## TG 18:1_37:4

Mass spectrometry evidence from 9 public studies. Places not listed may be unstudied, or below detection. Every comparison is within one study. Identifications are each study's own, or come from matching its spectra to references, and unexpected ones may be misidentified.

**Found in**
  blood plasma (Homo sapiens); 3 studies
  blood serum (Homo sapiens); 1 study
  umbilical cord blood plasma (Homo sapiens); 1 study
  MCF-7 cells (Homo sapiens); 1 study
  T-47D cells (Homo sapiens); 1 study
  A549 cells (Homo sapiens); 1 study
  bone marrow-derived macrophages (Mus musculus); 1 study
  liver (Mus musculus); 1 study

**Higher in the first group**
  acetylated LDL preload vs untreated [bone marrow-derived macrophages from male C57BL/6J mice]: 7-fold (n=4)
  TLR3 ligand (48 h) vs untreated [bone marrow-derived macrophages from male C57BL/6J mice]: 16-fold (n=4)
  TLR4 ligand (48 h) vs untreated [bone marrow-derived macrophages from male C57BL/6J mice]: 12-fold (n=4)
  TLR7 ligand (48 h) vs untreated [bone marrow-derived macrophages from male C57BL/6J mice]: 2-fold (n=4); this study has 5 more such comparisons
  TLR3 ligand (24 h) vs untreated [bone marrow-derived macrophages differentiated in culture from C57BL/6J mice]: 4.8-fold (n=4)
  TLR4 ligand (24 h) vs untreated [bone marrow-derived macrophages differentiated in culture from C57BL/6J mice]: 2.5-fold (n=4)
  TLR3 ligand (48 h) vs untreated [bone marrow-derived macrophages differentiated in culture from C57BL/6J mice]: 17-fold (n=4)
  TLR4 ligand (48 h) vs untreated [bone marrow-derived macrophages differentiated in culture from C57BL/6J mice]: 6.5-fold (n=4); this study has 2 more such comparisons
  TLR2 ligand (48 h) vs untreated [bone marrow-derived macrophages from C57BL/6J mice]: 1.8-fold (n=4)
  TLR3 ligand (48 h) vs untreated [bone marrow-derived macrophages from C57BL/6J mice]: 21-fold (n=4)
  TLR4 ligand (48 h) vs untreated [bone marrow-derived macrophages from C57BL/6J mice]: 7.1-fold (n=4)
  TLR7 ligand (48 h) vs untreated [bone marrow-derived macrophages from C57BL/6J mice]: 8-fold (n=4); this study has 2 more such comparisons
  interferon-beta vs untreated [bone marrow-derived macrophages from C57BL/6J mice, wild-type]: 1.5-fold (n=4)
  interferon-gamma vs untreated [bone marrow-derived macrophages from C57BL/6J mice, wild-type]: 3.8-fold (n=4)
  TLR3 ligand vs untreated [bone marrow-derived macrophages from C57BL/6J mice, wild-type]: 11-fold (n=4)
  TLR4 ligand vs untreated [bone marrow-derived macrophages from C57BL/6J mice, wild-type]: 5.9-fold (n=4); this study has 4 more such comparisons
  giredestrant (1 nM, 7 days) vs DMSO [human MCF-7 breast cancer cells]: 1.7-fold (n=4)
  giredestrant plus palbociclib (7 days) vs DMSO [human MCF-7 breast cancer cells]: 3.7-fold (n=4)